# 3-Sulfinoalanine

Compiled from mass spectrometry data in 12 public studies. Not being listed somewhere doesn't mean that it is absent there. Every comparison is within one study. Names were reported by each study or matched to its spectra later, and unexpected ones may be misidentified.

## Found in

  liver (Mus musculus)	3 studies
  whole animal (Aphaenogaster picea)	1 study
  eye (Danio rerio)	1 study
  fin (Danio rerio)	1 study
  heart (Danio rerio)	1 study
  intestine (Danio rerio)	1 study
  liver (Danio rerio)	1 study
  muscle (Danio rerio)	1 study
  blood serum (Danio rerio)	1 study
  HEK293 cells (Homo sapiens)	1 study
  HEK293T cells (Homo sapiens)	1 study
  neural progenitor cells (Homo sapiens)	1 study
  cecal contents (Mus musculus with Bacteroides thetaiotaomicron)	1 study
  cecal contents (Mus musculus with Clostridium sporogenes)	1 study
  feces (Mus musculus with Bacteroides thetaiotaomicron)	1 study
  feces (Mus musculus with Clostridium sporogenes)	1 study
  feces (Mus musculus with Anaerostipes sp.)	1 study
  feces (Mus musculus with Citrobacter portucalensis)	1 study
  urine (Mus musculus with Anaerostipes sp.)	1 study
  urine (Mus musculus with Citrobacter portucalensis)	1 study
  intestinal epithelial cells (Mus musculus)	1 study
  hypothalamus neurons (Mus musculus)	1 study
  liver (Rattus norvegicus)	1 study

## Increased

  10 mM N-methyl-arginine vs PBS vehicle, in sgTomato control cells, in human HEK293 cells grown in DMEM with 10% dialyzed FBS: 2x (n=3)
  20 mM N-methyl-arginine vs PBS vehicle, in sgTomato control cells, in human HEK293 cells grown in DMEM with 10% dialyzed FBS: 3.5x (n=3)
  20 mM N-methyl-arginine vs PBS vehicle, in ALDH7A1 knockout cells, in human HEK293 cells grown in DMEM with 10% dialyzed FBS: 1.7x (n=3)
  ALDH7A1 knockout vs sgTomato control, both treated with PBS vehicle, in human HEK293 cells grown in DMEM with 10% dialyzed FBS: 2.3x (n=6)
  Dars2 knockout vs control, both Dars2 fl/fl mice given tamoxifen, in intestinal epithelial cells from the proximal small intestine of adult Dars2 fl/fl mice: 1.9x (n=8)

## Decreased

  conventional microbiota vs germ-free, in cecal contents of adult male Swiss Webster mice: 2.4x (n=3)
  conventional microbiota vs germ-free, in feces of adult male Swiss Webster mice: 3.1x (n=3)
  SDHB knockout vs wild type, in human HEK293T cells: 2.3x (n=6)
  UQCRC1 knockout vs wild type, in human HEK293T cells: 2.9x (n=6)
  antimicrobials vs untreated control, in intestine of adult zebrafish: 4.1x (n=8)